Glycine max TSA (Tryptophan synthase) [I1N9L7]

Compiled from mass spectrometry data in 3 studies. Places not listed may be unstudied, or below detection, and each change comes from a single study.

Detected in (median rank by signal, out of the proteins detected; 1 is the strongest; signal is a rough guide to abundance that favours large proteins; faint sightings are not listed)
• leaf [no. 1400 of 7200 (1 study)]
• root [no. 1800 of 5500 (1 study)]
• alternative protein food [no. 1700 of 4300 (1 study)]